## CHCHD2 (Coiled-coil-helix-coiled-coil-helix domain-containing protein 2) in Homo sapiens (entries 1 to 219 of 439)

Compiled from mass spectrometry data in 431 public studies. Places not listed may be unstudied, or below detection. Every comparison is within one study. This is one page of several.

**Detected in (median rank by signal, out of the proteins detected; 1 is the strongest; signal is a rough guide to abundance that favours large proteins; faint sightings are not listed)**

• intestinal organoid monolayers (Homo sapiens with microbial community) | no. 260 of 6300 (1 study)
• occipital artery | no. 370 of 4200 (1 study)
• HD-MB03 cells | no. 390 of 4300 (2 studies, 310 to 470)
• LGG275 astrocytoma cells | no. 440 of 5300 (1 study)
• Huh7 xenograft tumor (Homo sapiens with Mus musculus) | no. 400 of 4400 (1 study)
• OPM-2 cells | no. 570 of 8100 (1 study)
• prostate | no. 370 of 2500 (1 study)
• mobilized peripheral blood CD34+ cells | no. 680 of 8300 (1 study)
• NCI-H23 cells | no. 550 of 5400 (2 studies, 500 to 610)
• LP-1 cells | no. 690 of 8100 (1 study)
• H460 cells | no. 620 of 6500 (1 study)
• HSC-6 cells | no. 450 of 3200 (1 study)
• rectal cancer | no. 530 of 4000 (1 study)
• OCI-AML2 cells | no. 590 of 4400 (1 study)
• HPB-ALL cells | no. 510 of 3200 (1 study)
• QBI-293 cells | no. 750 of 7000 (1 study)
• telencephalic organoids | no. 710 of 5900 (1 study)
• leukemic stem/progenitor cells | no. 820 of 7800 (1 study)
• articular chondrocytes | no. 800 of 7200 (1 study)
• temporal artery | no. 610 of 4200 (1 study)
• prostate cancer organoids | no. 820 of 7100 (1 study)
• HAP1 cells | no. 860 of 7000 (4 studies, 350 to 1300)
• H1299 cells | no. 900 of 7300 (3 studies, 840 to 4900)
• SW620 cells | no. 850 of 6500 (5 studies, 640 to 3300)
• PEER cells | no. 620 of 3400 (1 study)
• SQ20B cells | no. 600 of 3200 (1 study)
• ES-2 cells | no. 740 of 4800 (1 study)
• melanoma | no. 930 of 7300 (3 studies, 870 to 3800)
• endometrium | no. 700 of 4000 (1 study)
• neural progenitor cells | no. 960 of 7300 (3 studies, 720 to 1700)
• A2780 cells | no. 970 of 7300 (3 studies, 940 to 1200)
• lymphoma cell lines | no. 1100 of 9100 (1 study)
• OCI-AML3 cells | no. 750 of 4300 (1 study)
• HEL cells | no. 840 of 5500 (1 study)
• fibroblastic foci | no. 600 of 2700 (1 study)
• CCRF-CEM cells | no. 700 of 3600 (1 study)
• NCI-H292 cells | no. 900 of 6000 (1 study)
• oral squamous cell carcinoma | no. 790 of 4600 (1 study)
• LS174T cells | no. 930 of 6000 (1 study)
• blood outgrowth endothelial cells | no. 1100 of 8300 (1 study)
• Calu-3 cells | no. 1000 of 7400 (1 study)
• double-positive cells | no. 930 of 5800 (1 study)
• primary hepatocytes | no. 910 of 5400 (2 studies, 600 to 1200)
• ALL-SIL cells | no. 720 of 3300 (1 study)
• MOLT-16 cells | no. 730 of 3400 (1 study)
• A375 cells | no. 980 of 6100 (7 studies, 220 to 3900)
• Kasumi-1 cells | no. 830 of 4300 (2 studies, 620 to 1000)
• MelJuSo cells | no. 1000 of 6700 (1 study)
• iPSC-derived midbrain progenitor cells | no. 1000 of 6700 (1 study)
• K562 cells | no. 1100 of 7000 (15 studies, middle half 690 to 1900)
• trophectoderm-like cells | no. 1200 of 8600 (1 study)
• neurons | no. 1000 of 5800 (1 study)
• Panc-1 cells | no. 1100 of 7200 (4 studies, 610 to 1600)
• BT-20 cells | no. 1200 of 8100 (1 study)
• CD8+ CAR-T cells | no. 1100 of 6400 (1 study)
• liver endothelial cells | no. 1300 of 8400 (1 study)
• LOUCY cells | no. 830 of 3600 (1 study)
• SUP-T1 cells | no. 780 of 3100 (1 study)
• MV4-11 cells | no. 1200 of 6600 (2 studies, 960 to 1300)
• HT-29 cells | no. 1400 of 9400 (2 studies, 1100 to 1600)
• adrenal gland | no. 850 of 3600 (1 study)
• P12-ICHIKAWA cells | no. 820 of 3300 (1 study)
• ovarian tumor | no. 1300 of 8900 (1 study)
• A375R cells | no. 1100 of 5600 (1 study)
• brain endothelial cells | no. 1300 of 8500 (1 study)
• kidney endothelial cells | no. 1300 of 8500 (1 study)
• brain organoids (Homo sapiens with Oropouche virus) | no. 1000 of 5200 (1 study)
• Caki-1 cells | no. 680 of 2200 (1 study)
• SW480 cells | no. 1200 of 6700 (6 studies, 740 to 3200)
• pancreatic cancer cells | no. 1200 of 6300 (1 study)
• KARPAS-45 cells | no. 850 of 3400 (1 study)
• neural retina | no. 420 of 810 (1 study)
• KM12C cells | no. 1200 of 6800 (1 study)
• anterior lens capsule | no. 1100 of 5500 (1 study)
• HSB-2 cells | no. 880 of 3300 (1 study)
• KM12SM cells | no. 1300 of 6700 (1 study)
• anus | no. 790 of 2600 (1 study)
• DKFZ-BT40 cells | no. 1200 of 5600 (1 study)
• LNCaP cells | no. 1200 of 6300 (4 studies, 380 to 3400)
• JHOC-5 cells | no. 1300 of 6900 (2 studies, 1200 to 1400)
• VL-17A cells | no. 1200 of 6100 (1 study)
• HUVEC | no. 1500 of 8500 (3 studies, 1300 to 2000)
• lung endothelial cells | no. 1500 of 8500 (1 study)
• left ventricle | no. 1200 of 5000 (3 studies, 1000 to 2300)
• H441 cells | no. 1500 of 7600 (3 studies, 420 to 1600)
• IGROV1 cells | no. 1200 of 5200 (1 study)
• placenta | no. 860 of 2500 (1 study)
• EBC-1 cells | no. 1500 of 7100 (1 study)
• retina | no. 1100 of 4100 (2 studies, 870 to 1400)
• NCI-H660 cells | no. 1700 of 9500 (1 study)
• left atrium | no. 1300 of 5300 (1 study)
• Merkel cell carcinoma xenograft tumor (Homo sapiens with Mus musculus) | no. 1900 of 11000 (1 study)
• NCI-H1650 cells | no. 1000 of 3300 (1 study)
• RCC4 cells | no. 1400 of 6300 (1 study)
• BE(2)-C cells | no. 1300 of 5400 (2 studies, 300 to 2400)
• BT-474 cells | no. 1600 of 8000 (2 studies, 1500 to 1700)
• tumor interstitial fluid | no. 870 of 2200 (1 study)
• aortic endothelial cells | no. 1700 of 8600 (1 study)
• Jurkat cells | no. 1400 of 5400 (8 studies, middle half 910 to 1700)
• MCF10A cells | no. 1600 of 6800 (4 studies, 800 to 2000)
• kidney organoids | no. 1100 of 3500 (1 study)
• PSN1 cells | no. 1800 of 8900 (1 study)
• Caco-2 cells | no. 1600 of 6800 (3 studies, 1300 to 1700)
• cancer cell lines | no. 1600 of 6600 (1 study)
• skeletal muscle | no. 1000 of 2700 (7 studies, 570 to 1500)
• chronic lymphocytic leukemia cells | no. 1200 of 4000 (2 studies, 1100 to 1400)
• cardiac endothelial cells | no. 1800 of 8400 (1 study)
• T-ALL cells | no. 1700 of 7500 (1 study)
• MEG-01 cells | no. 1700 of 7300 (2 studies, 1100 to 2300)
• U1 cells (Homo sapiens with Human immunodeficiency virus 1) | no. 1600 of 6400 (1 study)
• lung | no. 1500 of 5800 (5 studies, 750 to 3400)
• acute myeloid leukemia cells | no. 1300 of 4300 (1 study)
• JSQ-3 cells | no. 1100 of 3300 (1 study)
• MIA PaCa-2 cells | no. 1400 of 5100 (5 studies, 580 to 2900)
• SCC-25 cells | no. 1200 of 3300 (1 study)
• U937 cells | no. 1500 of 5400 (4 studies, 670 to 2900)
• Flp-In T-REx 293 cells | no. 1900 of 8300 (1 study)
• endothelial colony forming cells | no. 1900 of 8300 (1 study)
• Huh7 cells | no. 1800 of 7300 (10 studies, middle half 840 to 2800)
• U2OS cells | no. 1800 of 7400 (5 studies, 1100 to 4300)
• 293T cells | no. 1800 of 7600 (1 study)
• MDA-MB-468 cells | no. 2000 of 8800 (2 studies, 1200 to 2700)
• colon | no. 1400 of 4600 (2 studies, 1300 to 1600)
• MCF7 cells | no. 1500 of 5000 (11 studies, middle half 1200 to 2400)
• OMM2.3 cells | no. 1200 of 3300 (1 study)
• 293T cells (Homo sapiens with Severe acute respiratory syndrome coronavirus 2) | no. 1900 of 7600 (1 study)
• NIH:OVCAR-3 cells | no. 1500 of 4900 (1 study)
• heart | no. 1400 of 4200 (3 studies, 780 to 1700)
• BJ-5ta cells | no. 1800 of 6400 (1 study)
• Ishikawa cells | no. 1900 of 6800 (1 study)
• Huh7 cells (Homo sapiens with Severe acute respiratory syndrome coronavirus 2) | no. 2000 of 7600 (1 study)
• SH-SY5Y cells | no. 2000 of 7300 (8 studies, middle half 820 to 2700)
• HEK293T cells | no. 1800 of 6400 (15 studies, middle half 1100 to 2300)
• synovial fibroblasts | no. 1100 of 2200 (1 study)
• THP-1 macrophages | no. 1700 of 5200 (4 studies, 670 to 3000)
• mature monocyte-derived dendritic cells | no. 1400 of 3800 (1 study)
• dermal fibroblasts | no. 1800 of 5900 (5 studies, 1000 to 2300)
• Caco-2 cells (Homo sapiens with Severe acute respiratory syndrome coronavirus 2) | no. 1700 of 5200 (3 studies, 1600 to 2800)
• HEK293 Flp-In cells | no. 2200 of 8400 (1 study)
• thyroid | no. 1100 of 2200 (1 study)
• head and neck squamous cell carcinoma tumor | no. 2300 of 9200 (1 study)
• cardiac microtissues | no. 1300 of 2800 (1 study)
• HMy2.C1R cells | no. 2100 of 7700 (1 study)
• iPSC-derived macrophages | no. 2400 of 9100 (1 study)
• lung adenocarcinoma cells | no. 2100 of 7100 (2 studies, 900 to 3300)
• SNU-387 cells | no. 2000 of 6300 (2 studies, 1600 to 2300)
• colorectal cancer organoid cells | no. 1700 of 4700 (2 studies, 1400 to 2000)
• CD4+ CAR-T cells | no. 1800 of 5100 (1 study)
• fibroblasts (Homo sapiens with Human betaherpesvirus 5) | no. 2100 of 6900 (1 study)
• right atrium | no. 1800 of 5200 (2 studies, 1300 to 2400)
• KM12 cells | no. 2100 of 6700 (1 study)
• colon cancer cells | no. 2000 of 6100 (1 study)
• HepG2 cells | no. 2300 of 7900 (10 studies, middle half 1100 to 3600)
• DLD-1 cells | no. 2300 of 7800 (4 studies, 2000 to 5200)
• granulosa cells | no. 2000 of 5700 (1 study)
• KURAMOCHI cells | no. 1900 of 5100 (1 study)
• coronary artery endothelial cells | no. 1900 of 4800 (2 studies, 740 to 3000)
• monocyte-derived mature dendritic cells | no. 1700 of 3900 (1 study)
• tonsil | no. 1300 of 2200 (1 study)
• bone marrow plasma cells | no. 1700 of 3900 (1 study)
• OVSAHO cells | no. 1900 of 5000 (1 study)
• oocytes | no. 1200 of 1900 (1 study)
• glioblastoma | no. 2200 of 6200 (2 studies, 1600 to 2800)
• CD34+ bone marrow cells | no. 1800 of 4100 (1 study)
• SCC61 cells | no. 1600 of 3300 (1 study)
• blood neutrophils | no. 1800 of 4000 (5 studies, 1300 to 2600)
• mature monocyte-derived dendritic cells (Homo sapiens with human herpesvirus 1) | no. 1700 of 3800 (1 study)
• N/TERT-1 keratinocytes | no. 2300 of 6900 (1 study)
• UMRC-2 cells | no. 1400 of 2400 (1 study)
• HMC3 cells | no. 2500 of 8100 (2 studies, 2200 to 2900)
• honeycomb cyst airway | no. 1700 of 3500 (1 study)
• AML blasts | no. 2000 of 5000 (1 study)
• Hep3B2.1-7 cells | no. 2300 of 6600 (1 study)
• occipital cortex | no. 1800 of 3800 (1 study)
• mature monocyte-derived dendritic cells (Homo sapiens with human herpesvirus 2) | no. 1800 of 3800 (1 study)
• breast tumor | no. 2000 of 4700 (2 studies, 600 to 3400)
• MD55A3 cells | no. 2500 of 7700 (1 study)
• T24 cells | no. 2600 of 7700 (2 studies, 2400 to 2700)
• HCT116 cells | no. 2400 of 6700 (11 studies, middle half 1200 to 2900)
• CD4+CCR6+ T cells | no. 2100 of 5000 (1 study)
• medulla oblongata | no. 1600 of 2900 (1 study)
• monocyte-derived mature dendritic cells (Homo sapiens with Human alphaherpesvirus 2) | no. 1900 of 3900 (1 study)
• low-grade serous ovarian carcinoma cell lines | no. 2200 of 5500 (1 study)
• glioma stem cells | no. 2200 of 5300 (2 studies, 1400 to 3100)
• myospheres | no. 1500 of 2500 (1 study)
• lymphoblastoid cells | no. 1600 of 2700 (1 study)
• monocytes | no. 1700 of 3000 (1 study)
• WM-266-4 cells | no. 1500 of 2500 (1 study)
• heart left ventricle | no. 2300 of 5600 (2 studies, 470 to 4100)
• A549 cells | no. 2500 of 6500 (15 studies, middle half 1400 to 3100)
• DKFZ-BT66 cells | no. 2300 of 5700 (1 study)
• DAOY cells | no. 2400 of 5900 (2 studies, 990 to 3800)
• frontal cortex | no. 2300 of 5300 (2 studies, 2100 to 2400)
• SeAx cells | no. 1800 of 3500 (1 study)
• cancer-associated fibroblasts | no. 2600 of 6700 (2 studies, 2300 to 2900)
• CaOV3 cells | no. 2200 of 5000 (1 study)
• monocyte-derived mature dendritic cells (Homo sapiens with Human alphaherpesvirus 1) | no. 2000 of 3900 (1 study)
• RPE1 cells | no. 1700 of 3000 (1 study)
• astrocytes | no. 1800 of 3200 (2 studies, 1200 to 2300)
• NLF cells | no. 1900 of 3600 (1 study)
• Hs 578T cells | no. 2500 of 5800 (1 study)
• colon mucosa | no. 2100 of 4200 (1 study)
• brain | no. 2000 of 3800 (1 study)
• THP-1 cells | no. 2600 of 6200 (5 studies, 1600 to 4000)
• cartilage chondrocytes | no. 1800 of 3100 (1 study)
• pancreatic cancer cell lines | no. 2000 of 3500 (1 study)
• kidney tubules | no. 2400 of 5000 (1 study)
• glioblastoma stem cells | no. 2000 of 3400 (1 study)
• SW1463 cells | no. 3100 of 8600 (1 study)
• K029A cells | no. 2800 of 6600 (1 study)
• OVCAR-3 cells | no. 3200 of 8700 (2 studies, 1700 to 4700)
• medulloblastoma | no. 3000 of 7700 (2 studies, 1100 to 4900)
• liver | no. 2600 of 5500 (6 studies, 1100 to 4100)
• SNU-C5 cells (Homo sapiens with Escherichia coli) | no. 3300 of 9100 (1 study)
• skeletal muscle myotubes | no. 2000 of 3300 (1 study)
• pancreatic neuroendocrine neoplasm | no. 2900 of 7000 (1 study)
• cerebellum | no. 2200 of 3900 (1 study)
• MDA-MB-231 cells | no. 2800 of 6400 (11 studies, middle half 1200 to 3700)
• SNU-C5 cells | no. 3200 of 8000 (1 study)